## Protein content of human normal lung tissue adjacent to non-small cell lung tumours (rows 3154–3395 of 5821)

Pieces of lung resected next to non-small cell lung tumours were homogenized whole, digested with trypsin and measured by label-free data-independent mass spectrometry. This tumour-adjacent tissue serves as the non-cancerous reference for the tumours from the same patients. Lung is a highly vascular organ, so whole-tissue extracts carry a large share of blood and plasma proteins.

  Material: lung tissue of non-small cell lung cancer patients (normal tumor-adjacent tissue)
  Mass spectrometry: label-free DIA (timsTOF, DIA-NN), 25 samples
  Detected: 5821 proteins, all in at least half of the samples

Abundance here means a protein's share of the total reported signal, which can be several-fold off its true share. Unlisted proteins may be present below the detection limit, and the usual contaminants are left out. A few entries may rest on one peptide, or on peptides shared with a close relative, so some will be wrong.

| rank | gene name | protein id | name | abundance (ppm) |
| --- | --- | --- | --- | --- |
| 3154 | RAB31 | Q13636 | Ras-related protein Rab-31 | 24 |
| 3155 | CTPS1 | P17812 | CTP synthase 1 | 24 |
| 3156 | OPLAH | O14841 | 5-oxoprolinase | 24 |
| 3157 | DAPK3 | O43293 | Death-associated protein kinase 3 | 24 |
| 3158 | EMC2 | Q15006 | ER membrane protein complex subunit 2 | 24 |
| 3159 | NCF1C/NCF1 | A8MVU1 | Putative neutrophil cytosol factor 1C | 23 |
| 3160 | TNFAIP2 | Q03169 | Tumor necrosis factor alpha-induced protein 2 | 23 |
| 3161 | TIMP1 | P01033 | Metalloproteinase inhibitor 1 | 23 |
| 3162 | CHDH | Q8NE62 | Choline dehydrogenase, mitochondrial | 23 |
| 3163 | ARFGAP2 | Q8N6H7 | ADP-ribosylation factor GTPase-activating protein 2 | 23 |
| 3164 | RETN | Q9HD89 | Resistin | 23 |
| 3165 | IPO9 | Q96P70 | Importin-9 | 23 |
| 3166 | FXYD3 | Q14802 | FXYD domain-containing ion transport regulator 3 | 23 |
| 3167 | SLC16A3 | O15427 | Monocarboxylate transporter 4 | 23 |
| 3168 | P4HA1 | P13674 | Prolyl 4-hydroxylase subunit alpha-1 | 23 |
| 3169 | ELMOD2 | Q8IZ81 | ELMO domain-containing protein 2 | 23 |
| 3170 | PYM1 | Q9BRP8 | Partner of Y14 and mago | 23 |
| 3171 | NEGR1 | Q7Z3B1 | Neuronal growth regulator 1 | 23 |
| 3172 | STAMBP | O95630 | STAM-binding protein | 23 |
| 3173 | MRPL17 | Q9NRX2 | Large ribosomal subunit protein bL17m | 23 |
| 3174 | NCBP1 | Q09161 | Nuclear cap-binding protein subunit 1 | 23 |
| 3175 | LAMA2 | P24043 | Laminin subunit alpha-2 | 23 |
| 3176 | SMAP2 | Q8WU79 | Stromal membrane-associated protein 2 | 23 |
| 3177 | CFHR5 | Q9BXR6 | Complement factor H-related protein 5 | 23 |
| 3178 | ITGAX | P20702 | Integrin alpha-X | 23 |
| 3179 | OGA | O60502 | Protein O-GlcNAcase | 23 |
| 3180 | PHYKPL | Q8IUZ5 | 5-phosphohydroxy-L-lysine phospho-lyase | 23 |
| 3181 | TXLNA | P40222 | Alpha-taxilin | 23 |
| 3182 | SMAP1 | Q8IYB5 | Stromal membrane-associated protein 1 | 23 |
| 3183 | UBA3 | Q8TBC4 | NEDD8-activating enzyme E1 catalytic subunit | 23 |
| 3184 | TXNL4A | P83876 | Thioredoxin-like protein 4A | 23 |
| 3185 | NTPCR | Q9BSD7 | Cancer-related nucleoside-triphosphatase | 23 |
| 3186 | CD248 | Q9HCU0 | Endosialin | 23 |
| 3187 | MARK3/MARK2/MARK1 | P27448 | MAP/microtubule affinity-regulating kinase 3 | 23 |
| 3188 | SF3B6 | Q9Y3B4 | Splicing factor 3B subunit 6 | 23 |
| 3189 | EIF1AX | P47813 | Eukaryotic translation initiation factor 1A, X-chromosomal | 23 |
| 3190 | TRIM47 | Q96LD4 | E3 ubiquitin-protein ligase TRIM47 | 23 |
| 3191 | EIPR1 | Q53HC9 | EARP and GARP complex-interacting protein 1 | 23 |
| 3192 | ADISSP | Q9GZN8 | Adipose-secreted signaling protein | 23 |
| 3193 | BAIAP2 | Q9UQB8 | BAR/IMD domain-containing adapter protein 2 | 23 |
| 3194 | CERT1 | Q9Y5P4 | Ceramide transfer protein | 23 |
| 3195 | RFT1 | Q96AA3 | Man(5)GlcNAc(2)-PP-dolichol translocation protein RFT1 | 23 |
| 3196 | ARL6IP6 | Q8N6S5 | ADP-ribosylation factor-like protein 6-interacting protein 6 | 23 |
| 3197 | EVI2B | P34910 | Protein EVI2B | 23 |
| 3198 | RANBP3 | Q9H6Z4 | Ran-binding protein 3 | 23 |
| 3199 | TK2 | O00142 | Thymidine kinase 2, mitochondrial | 23 |
| 3200 | CAMK1/CAMK1D | Q14012 | Calcium/calmodulin-dependent protein kinase type 1 | 23 |
| 3201 | ATAD1 | Q8NBU5 | Outer mitochondrial transmembrane helix translocase | 23 |
| 3202 | HDAC6 | Q9UBN7 | Protein deacetylase HDAC6 | 23 |
| 3203 | TBC1D9B | Q66K14 | TBC1 domain family member 9B | 23 |
| 3204 | GCSH | P23434 | Glycine cleavage system H protein, mitochondrial | 23 |
| 3205 | COX20 | Q5RI15 | Cytochrome c oxidase assembly protein COX20, mitochondrial | 23 |
| 3206 | LRRFIP2 | Q9Y608 | Leucine-rich repeat flightless-interacting protein 2 | 23 |
| 3207 | APOOL | Q6UXV4 | MICOS complex subunit MIC27 | 23 |
| 3208 | COMMD10 | Q9Y6G5 | COMM domain-containing protein 10 | 23 |
| 3209 | IQSEC1 | Q6DN90 | IQ motif and SEC7 domain-containing protein 1 | 23 |
| 3210 | FAHD1 | Q6P587 | Oxaloacetate tautomerase FAHD1, mitochondrial | 23 |
| 3211 | RHCE/RHD | P18577 | Blood group Rh(CE) polypeptide | 23 |
| 3212 | OSGEP | Q9NPF4 | tRNA N6-adenosine threonylcarbamoyltransferase | 23 |
| 3213 | TUBGCP3 | Q96CW5 | Gamma-tubulin complex component 3 | 23 |
| 3214 | DTX3L | Q8TDB6 | E3 ubiquitin-protein ligase DTX3L | 23 |
| 3215 | SHMT1 | P34896 | Serine hydroxymethyltransferase, cytosolic | 23 |
| 3216 | COBLL1 | Q53SF7 | Cordon-bleu protein-like 1 | 23 |
| 3217 | FCSK | Q8N0W3 | L-fucose kinase | 23 |
| 3218 | BPIFB1 | Q8TDL5 | BPI fold-containing family B member 1 | 23 |
| 3219 | SHPK | Q9UHJ6 | Sedoheptulokinase | 23 |
| 3220 | PPIE | Q9UNP9 | Peptidyl-prolyl cis-trans isomerase E | 23 |
| 3221 | CLCN7 | P51798 | H(+)/Cl(-) exchange transporter 7 | 23 |
| 3222 | TNPO3 | Q9Y5L0 | Transportin-3 | 22 |
| 3223 | GABARAP | O95166 | Gamma-aminobutyric acid receptor-associated protein | 22 |
| 3224 | GATD1 | Q8NB37 | Glutamine amidotransferase-like class 1 domain-containing protein 1 | 22 |
| 3225 | PRKCB | P05771 | Protein kinase C beta type | 22 |
| 3226 | GCHFR | P30047 | GTP cyclohydrolase 1 feedback regulatory protein | 22 |
| 3227 | OCIAD2 | Q56VL3 | OCIA domain-containing protein 2 | 22 |
| 3228 | ARFGAP1 | Q8N6T3 | ADP-ribosylation factor GTPase-activating protein 1 | 22 |
| 3229 | EOGT | Q5NDL2 | EGF domain-specific O-linked N-acetylglucosamine transferase | 22 |
| 3230 | CGNL1 | Q0VF96 | Cingulin-like protein 1 | 22 |
| 3231 | HDDC3 | Q8N4P3 | Guanosine-3',5'-bis(diphosphate) 3'-pyrophosphohydrolase MESH1 | 22 |
| 3232 | NUDT3 | O95989 | Diphosphoinositol polyphosphate phosphohydrolase 1 | 22 |
| 3233 | CARD19 | Q96LW7 | Caspase recruitment domain-containing protein 19 | 22 |
| 3234 | C8orf82 | Q6P1X6 | UPF0598 protein C8orf82 | 22 |
| 3235 | NUP50 | Q9UKX7 | Nuclear pore complex protein Nup50 | 22 |
| 3236 | EXOSC4 | Q9NPD3 | Exosome complex component RRP41 | 22 |
| 3237 | STUB1 | Q9UNE7 | E3 ubiquitin-protein ligase CHIP | 22 |
| 3238 | SLC27A4 | Q6P1M0 | Long-chain fatty acid transport protein 4 | 22 |
| 3239 | PALMD | Q9NP74 | Palmdelphin | 22 |
| 3240 | CCDC50 | Q8IVM0 | Coiled-coil domain-containing protein 50 | 22 |
| 3241 | C11orf68 | Q9H3H3 | UPF0696 protein C11orf68 | 22 |
| 3242 | POLR2E | P19388 | DNA-directed RNA polymerases I, II, and III subunit RPABC1 | 22 |
| 3243 | IGLV3-21 | P80748 | Immunoglobulin lambda variable 3-21 | 22 |
| 3244 | PIGBOS1 | A0A0B4J2F0 | Protein PIGBOS1 | 22 |
| 3245 | PRKCI/PRKCZ | P41743 | Protein kinase C iota type | 22 |
| 3246 | AK4 | P27144 | Adenylate kinase 4, mitochondrial | 22 |
| 3247 | CHTOP | Q9Y3Y2 | Chromatin target of PRMT1 protein | 22 |
| 3248 | DNAJC19 | Q96DA6 | Mitochondrial import inner membrane translocase subunit TIM14 | 22 |
| 3249 | MB | P02144 | Myoglobin | 22 |
| 3250 | CTPS2 | Q9NRF8 | CTP synthase 2 | 22 |
| 3251 | GRIPAP1 | Q4V328 | GRIP1-associated protein 1 | 22 |
| 3252 | PPP2R5E | Q16537 | Serine/threonine-protein phosphatase 2A 56 kDa regulatory subunit epsilon isoform | 22 |
| 3253 | CLPB | Q9H078 | Mitochondrial disaggregase | 22 |
| 3254 | TOR4A | Q9NXH8 | Torsin-4A | 22 |
| 3255 | PADI2 | Q9Y2J8 | Protein-arginine deiminase type-2 | 22 |
| 3256 | PTPRG | P23470 | Receptor-type tyrosine-protein phosphatase gamma | 22 |
| 3257 | TBCD | Q9BTW9 | Tubulin-specific chaperone D | 22 |
| 3258 | GIT1 | Q9Y2X7 | ARF GTPase-activating protein GIT1 | 22 |
| 3259 | PEX11B | O96011 | Peroxisomal membrane protein 11B | 22 |
| 3260 | ABRAXAS2 | Q15018 | BRISC complex subunit Abraxas 2 | 22 |
| 3261 | POGLUT1 | Q8NBL1 | Protein O-glucosyltransferase 1 | 22 |
| 3262 | PHLDB1 | Q86UU1 | Pleckstrin homology-like domain family B member 1 | 22 |
| 3263 | PLA2G4A | P47712 | Cytosolic phospholipase A2 | 22 |
| 3264 | TRAPPC1 | Q9Y5R8 | Trafficking protein particle complex subunit 1 | 22 |
| 3265 | IRF9 | Q00978 | Interferon regulatory factor 9 | 22 |
| 3266 | MAN2A1 | Q16706 | Alpha-mannosidase 2 | 22 |
| 3267 | SELENOT | P62341 | Thioredoxin reductase-like selenoprotein T | 22 |
| 3268 | COX7A2L | O14548 | Cytochrome c oxidase subunit 7A2-like, mitochondrial | 22 |
| 3269 | PRODH | O43272 | Proline dehydrogenase 1, mitochondrial | 22 |
| 3270 | IRGQ | Q8WZA9 | Immunity-related GTPase family Q protein | 22 |
| 3271 | SAA1/SAA2 | P0DJI8 | Serum amyloid A-1 protein | 22 |
| 3272 | GOLIM4 | O00461 | Golgi integral membrane protein 4 | 22 |
| 3273 | STK25/STK26 | O00506 | Serine/threonine-protein kinase 25 | 22 |
| 3274 | WASH6P | Q9NQA3 | WAS protein family homolog 6 | 22 |
| 3275 | FYCO1 | Q9BQS8 | FYVE and coiled-coil domain-containing protein 1 | 22 |
| 3276 | YARS2 | Q9Y2Z4 | Tyrosine--tRNA ligase, mitochondrial | 22 |
| 3277 | MRPL11 | Q9Y3B7 | Large ribosomal subunit protein uL11m | 22 |
| 3278 | BROX | Q5VW32 | BRO1 domain-containing protein BROX | 22 |
| 3279 | ANKRD44 | Q8N8A2 | Serine/threonine-protein phosphatase 6 regulatory ankyrin repeat subunit B | 22 |
| 3280 | COMMD5 | Q9GZQ3 | COMM domain-containing protein 5 | 22 |
| 3281 | ZNF512 | Q96ME7 | Zinc finger protein 512 | 22 |
| 3282 | ERC1 | Q8IUD2 | ELKS/Rab6-interacting/CAST family member 1 | 22 |
| 3283 | STS | P08842 | Steryl-sulfatase | 22 |
| 3284 | BCKDHB | P21953 | 2-oxoisovalerate dehydrogenase subunit beta, mitochondrial | 21 |
| 3285 | RRS1 | Q15050 | Ribosome biogenesis regulatory protein homolog | 21 |
| 3286 | TACC1 | O75410 | Transforming acidic coiled-coil-containing protein 1 | 21 |
| 3287 | PARP9 | Q8IXQ6 | Protein mono-ADP-ribosyltransferase PARP9 | 21 |
| 3288 | ABCF2 | Q9UG63 | ATP-binding cassette sub-family F member 2 | 21 |
| 3289 | DYNLT1 | P63172 | Dynein light chain Tctex-type 1 | 21 |
| 3290 | DNAJC7 | Q99615 | DnaJ homolog subfamily C member 7 | 21 |
| 3291 | POLR2L | P62875 | DNA-directed RNA polymerases I, II, and III subunit RPABC5 | 21 |
| 3292 | BABAM1 | Q9NWV8 | BRISC and BRCA1-A complex member 1 | 21 |
| 3293 | PPP1R12C | Q9BZL4 | Protein phosphatase 1 regulatory subunit 12C | 21 |
| 3294 | CD276 | Q5ZPR3 | CD276 antigen | 21 |
| 3295 | MYBBP1A | Q9BQG0 | Myb-binding protein 1A | 21 |
| 3296 | DPP9 | Q86TI2 | Dipeptidyl peptidase 9 | 21 |
| 3297 | PARVG | Q9HBI0 | Gamma-parvin | 21 |
| 3298 | LARS2 | Q15031 | Leucine--tRNA ligase, mitochondrial | 21 |
| 3299 | ISOC2 | Q96AB3 | Isochorismatase domain-containing protein 2 | 21 |
| 3300 | TRMT10C | Q7L0Y3 | tRNA methyltransferase 10 homolog C | 21 |
| 3301 | ILKAP | Q9H0C8 | Integrin-linked kinase-associated serine/threonine phosphatase 2C | 21 |
| 3302 | PRNP | P04156 | Major prion protein | 21 |
| 3303 | AKT1 | P31749 | RAC-alpha serine/threonine-protein kinase | 21 |
| 3304 | IMPA2 | O14732 | Inositol monophosphatase 2 | 21 |
| 3305 | MMP23B | O75900 | Matrix metalloproteinase-23 | 21 |
| 3306 | UBE4A | Q14139 | Ubiquitin conjugation factor E4 A | 21 |
| 3307 | UAP1L1 | Q3KQV9 | UDP-N-acetylhexosamine pyrophosphorylase-like protein 1 | 21 |
| 3308 | ICAM2 | P13598 | Intercellular adhesion molecule 2 | 21 |
| 3309 | OARD1 | Q9Y530 | ADP-ribose glycohydrolase OARD1 | 21 |
| 3310 | MTM1 | Q13496 | Myotubularin | 21 |
| 3311 | PPP1R2 | P41236 | Protein phosphatase inhibitor 2 | 21 |
| 3312 | GDF10 | P55107 | Growth/differentiation factor 10 | 21 |
| 3313 | BRCC3 | P46736 | Lys-63-specific deubiquitinase BRCC36 | 21 |
| 3314 | ECE1 | P42892 | Endothelin-converting enzyme 1 | 21 |
| 3315 | FGR | P09769 | Tyrosine-protein kinase Fgr | 21 |
| 3316 | TMOD2 | Q9NZR1 | Tropomodulin-2 | 21 |
| 3317 | TXNDC9 | O14530 | Thioredoxin domain-containing protein 9 | 21 |
| 3318 | JAGN1 | Q8N5M9 | Protein jagunal homolog 1 | 21 |
| 3319 | NDUFA11 | Q86Y39 | NADH dehydrogenase [ubiquinone] 1 alpha subcomplex subunit 11 | 21 |
| 3320 | SART1 | O43290 | U4/U6.U5 tri-snRNP-associated protein 1 | 21 |
| 3321 | NLRX1 | Q86UT6 | NLR family member X1 | 21 |
| 3322 | RABGAP1 | Q9Y3P9 | Rab GTPase-activating protein 1 | 21 |
| 3323 | WIPF1 | O43516 | WAS/WASL-interacting protein family member 1 | 21 |
| 3324 | TBC1D17 | Q9HA65 | TBC1 domain family member 17 | 21 |
| 3325 | STAM | Q92783 | Signal transducing adapter molecule 1 | 21 |
| 3326 | GYS1 | P13807 | Glycogen [starch] synthase, muscle | 21 |
| 3327 | PDP1 | Q9P0J1 | [Pyruvate dehydrogenase [acetyl-transferring]]-phosphatase 1, mitochondrial | 21 |
| 3328 | TMEM106B | Q9NUM4 | Transmembrane protein 106B | 21 |
| 3329 | GSK3B | P49841 | Glycogen synthase kinase-3 beta | 21 |
| 3330 | RANBP6 | O60518 | Ran-binding protein 6 | 21 |
| 3331 | CAP2 | P40123 | Adenylyl cyclase-associated protein 2 | 21 |
| 3332 | MAP3K20 | Q9NYL2 | Mitogen-activated protein kinase kinase kinase 20 | 21 |
| 3333 | LGALSL | Q3ZCW2 | Galectin-related protein | 21 |
| 3334 | NFYC | Q13952 | Nuclear transcription factor Y subunit gamma | 21 |
| 3335 | SLC25A22 | Q9H936 | Mitochondrial glutamate carrier 1 | 21 |
| 3336 | NUP214 | P35658 | Nuclear pore complex protein Nup214 | 21 |
| 3337 | FCGR3B/FCGR3A | O75015 | Low affinity immunoglobulin gamma Fc region receptor III-B | 21 |
| 3338 | SNX4 | O95219 | Sorting nexin-4 | 21 |
| 3339 | LSR | Q86X29 | Lipolysis-stimulated lipoprotein receptor | 21 |
| 3340 | RAB11FIP1 | Q6WKZ4 | Rab11 family-interacting protein 1 | 21 |
| 3341 | PTP4A2/PTP4A1 | Q12974 | Protein tyrosine phosphatase type IVA 2 | 21 |
| 3342 | ARMCX1 | Q9P291 | Armadillo repeat-containing X-linked protein 1 | 20 |
| 3343 | NUP85 | Q9BW27 | Nuclear pore complex protein Nup85 | 20 |
| 3344 | ECI2 | O75521 | Enoyl-CoA delta isomerase 2 | 20 |
| 3345 | WDR13 | Q9H1Z4 | WD repeat-containing protein 13 | 20 |
| 3346 | CCDC43 | Q96MW1 | Coiled-coil domain-containing protein 43 | 20 |
| 3347 | WDR37 | Q9Y2I8 | WD repeat-containing protein 37 | 20 |
| 3348 | SPECC1L | Q69YQ0 | Cytospin-A | 20 |
| 3349 | TMBIM6 | P55061 | Bax inhibitor 1 | 20 |
| 3350 | AKAP13 | Q12802 | A-kinase anchor protein 13 | 20 |
| 3351 | ACSS3 | Q9H6R3 | Acyl-CoA synthetase short-chain family member 3, mitochondrial | 20 |
| 3352 | CALCRL | Q16602 | Calcitonin gene-related peptide type 1 receptor | 20 |
| 3353 | LAIR1 | Q6GTX8 | Leukocyte-associated immunoglobulin-like receptor 1 | 20 |
| 3354 | RNMT | O43148 | mRNA cap guanine-N(7) methyltransferase | 20 |
| 3355 | TIMP2 | P16035 | Metalloproteinase inhibitor 2 | 20 |
| 3356 | GOLGB1 | Q14789 | Golgin subfamily B member 1 | 20 |
| 3357 | PPP1R12B | O60237 | Protein phosphatase 1 regulatory subunit 12B | 20 |
| 3358 | GAK | O14976 | Cyclin-G-associated kinase | 20 |
| 3359 | DRG1 | Q9Y295 | Developmentally-regulated GTP-binding protein 1 | 20 |
| 3360 | MRPS27 | Q92552 | Small ribosomal subunit protein mS27 | 20 |
| 3361 | GET4 | Q7L5D6 | Golgi to ER traffic protein 4 homolog | 20 |
| 3362 | JPT1 | Q9UK76 | Jupiter microtubule associated homolog 1 | 20 |
| 3363 | NFS1 | Q9Y697 | Cysteine desulfurase | 20 |
| 3364 | NKX2-1 | P43699 | Homeobox protein Nkx-2.1 | 20 |
| 3365 | PDE12 | Q6L8Q7 | 2',5'-phosphodiesterase 12 | 20 |
| 3366 | VPS33A | Q96AX1 | Vacuolar protein sorting-associated protein 33A | 20 |
| 3367 | IGHV3-15 | A0A0B4J1V0 | Immunoglobulin heavy variable 3-15 | 20 |
| 3368 | COMMD3 | Q9UBI1 | COMM domain-containing protein 3 | 20 |
| 3369 | PKN2 | Q16513 | Serine/threonine-protein kinase N2 | 20 |
| 3370 | MYO5C/MYO5B/MYO5A | Q9NQX4 | Unconventional myosin-Vc | 20 |
| 3371 | OXA1L | Q15070 | Mitochondrial inner membrane protein OXA1L | 20 |
| 3372 | MYO9A/MYO9B | B2RTY4 | Unconventional myosin-IXa | 20 |
| 3373 | NAA50 | Q9GZZ1 | N-alpha-acetyltransferase 50 | 20 |
| 3374 | ADRM1 | Q16186 | Proteasomal ubiquitin receptor ADRM1 | 20 |
| 3375 | PRF1 | P14222 | Perforin-1 | 20 |
| 3376 | GALK2 | Q01415 | N-acetylgalactosamine kinase | 20 |
| 3377 | KANK1/KANK2 | Q14678 | KN motif and ankyrin repeat domain-containing protein 1 | 20 |
| 3378 | KBTBD11 | O94819 | Kelch repeat and BTB domain-containing protein 11 | 20 |
| 3379 | NELFB | Q8WX92 | Negative elongation factor B | 20 |
| 3380 | NMNAT1 | Q9HAN9 | Nicotinamide/nicotinic acid mononucleotide adenylyltransferase 1 | 20 |
| 3381 | RAB43 | Q86YS6 | Ras-related protein Rab-43 | 20 |
| 3382 | RHOT2 | Q8IXI1 | Mitochondrial Rho GTPase 2 | 20 |
| 3383 | OLFM4 | Q6UX06 | Olfactomedin-4 | 20 |
| 3384 | UBQLN4/UBQLN2/UBQLN1 | Q9NRR5 | Ubiquilin-4 | 20 |
| 3385 | PTPRE | P23469 | Receptor-type tyrosine-protein phosphatase epsilon | 20 |
| 3386 | ARL6IP1 | Q15041 | ADP-ribosylation factor-like protein 6-interacting protein 1 | 20 |
| 3387 | SPINT1 | O43278 | Kunitz-type protease inhibitor 1 | 20 |
| 3388 | ARHGEF17 | Q96PE2 | Rho guanine nucleotide exchange factor 17 | 20 |
| 3389 | ADAM17 | P78536 | Disintegrin and metalloproteinase domain-containing protein 17 | 20 |
| 3390 | SNF8 | Q96H20 | Vacuolar-sorting protein SNF8 | 20 |
| 3391 | EHHADH | Q08426 | Peroxisomal bifunctional enzyme | 20 |
| 3392 | ANK3 | Q12955 | Ankyrin-3 | 20 |
| 3393 | TXN2 | Q99757 | Thioredoxin, mitochondrial | 20 |
| 3394 | PRPSAP1 | Q14558 | Phosphoribosyl pyrophosphate synthase-associated protein 1 | 20 |
| 3395 | PLEKHA2 | Q9HB19 | Pleckstrin homology domain-containing family A member 2 | 20 |